# ynjA – Uncharacterized protein YnjA, Escherichia coli [P76222]

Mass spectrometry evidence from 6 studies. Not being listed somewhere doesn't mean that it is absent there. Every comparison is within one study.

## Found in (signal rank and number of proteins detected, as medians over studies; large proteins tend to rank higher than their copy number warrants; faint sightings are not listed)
- cultured cells | rank 1200 of 2200 (3 studies, 940 to 1500)
- biofilm | rank 1300 of 2400 (1 study)

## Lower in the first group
- hfq deletion vs wild type, in Escherichia coli K-12 MG1655 cells grown in Gutnick minimal medium and nitrogen-starved for 24 h: 1.5-fold (n=3)
- lon E240K suppressor vs rnpA49 parent, both at 30 C, in Escherichia coli K-12 MG1655 cultures: 1.6-fold (n=2)
- lon E240K suppressor vs rnpA49 parent, both at 40 C, in Escherichia coli K-12 MG1655 cultures: 1.5-fold (n=2)
- 5x rnpA49 amplification vs rnpA49 parent, both at 30 C, in Escherichia coli K-12 MG1655 cultures: 1.3-fold (n=2)
- 5x rnpA49 amplification vs rnpA49 parent, both at 40 C, in Escherichia coli K-12 MG1655 cultures: 1.4-fold (n=2)

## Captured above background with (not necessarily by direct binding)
- probe A-PM-P2 50 µM vs DMSO, in probe-labelled Escherichia coli K-12 cells, avidin pull-down: quantified only in probe 50 µM (n=4)